Med24, Mediator of RNA polymerase II transcription subunit 24, Rattus norvegicus [Q4V8B3]

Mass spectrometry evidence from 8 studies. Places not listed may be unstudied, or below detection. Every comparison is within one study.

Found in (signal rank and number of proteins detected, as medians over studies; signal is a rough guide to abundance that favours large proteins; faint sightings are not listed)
- atrial cardiomyocytes: rank 1300 of 4400 (1 study)
- R28 cells: rank 2000 of 4200 (1 study)
- heart primordium: rank 2800 of 7200 (1 study)
- primitive heart tube: rank 3000 of 7100 (1 study)
- bone marrow mesenchymal stromal cells: rank 3300 of 7300 (1 study)
- INS-1 832/13 cells: rank 2200 of 3200 (1 study)
- INS-1E cells: rank 4300 of 10000 (1 study)
- neurointermediate lobe of pituitary: rank 4600 of 6800 (1 study)

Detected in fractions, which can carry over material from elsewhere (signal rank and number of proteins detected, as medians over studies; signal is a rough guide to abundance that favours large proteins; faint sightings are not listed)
- INS-1E cells, nucleus: rank 2300 of 9300 (1 study)
- INS-1E cells, membranes: rank 2700 of 9300 (1 study)

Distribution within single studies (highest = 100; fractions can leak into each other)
- fractions of INS-1E cells: nucleus 100, membranes 70, whole 35, cytoplasm 7

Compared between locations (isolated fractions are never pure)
- cytoplasm vs total lysate — Rattus norvegicus INS-1E cells — 6.9x lower (n=3)
- membrane fraction vs total lysate — Rattus norvegicus INS-1E cells — 1.6x higher (n=3)
- nucleus vs total lysate — Rattus norvegicus INS-1E cells — 2.7x higher (n=3)

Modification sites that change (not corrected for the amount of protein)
- S860 phosphorylation (Q4V8B3): aripiprazole vs untreated — differentiated rat L6 myotubes — 1.7x higher (n=4)
- S860 phosphorylation (Q4V8B3): thapsigargin vs untreated — differentiated rat L6 myotubes — 2.4x higher (n=4)
- S860 phosphorylation (Q4V8B3): hyperosmotic stress vs untreated — differentiated rat L6 myotubes — 2.3x higher (n=3)
- S871 phosphorylation (Q4V8B3): hyperosmotic stress vs untreated — differentiated rat L6 myotubes — 3.2x higher (n=3)